**sal3 (Importin subunit beta-3), Schizosaccharomyces pombe**

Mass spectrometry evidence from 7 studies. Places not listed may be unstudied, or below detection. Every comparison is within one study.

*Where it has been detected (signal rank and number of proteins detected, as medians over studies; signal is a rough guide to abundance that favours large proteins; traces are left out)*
- cultured cells — no. 540 of 1800 (4 studies, 400 to 740)

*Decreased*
- Schizosaccharomyces pombe whole-cell lysates; phosphate-free medium for 4 h vs before starvation: 1.3x
- Schizosaccharomyces pombe whole-cell lysates; phosphate-free medium for 8 h vs before starvation: 1.4x
- Schizosaccharomyces pombe whole-cell lysates; phosphate-free medium for 12 h vs before starvation: 1.5x
- Schizosaccharomyces pombe whole-cell lysates; phosphate-free medium for 24 h vs before starvation: 1.6x
- culture medium of Schizosaccharomyces pombe cells grown in defined synthetic medium for 12 h; phosphate starvation for 12 h vs phosphate-replete medium: 2.2x (n=3)

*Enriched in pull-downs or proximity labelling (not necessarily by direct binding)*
- anti-GFP pull-downs from Schizosaccharomyces pombe cells; Epe1-GFP pull-down vs untagged control: quantified only in Epe1-GFP (n=3)
- anti-GFP pull-downs from Schizosaccharomyces pombe cells; Epe1ΔN150-GFP pull-down vs untagged control: quantified only in Epe1ΔN150-GFP (n=3)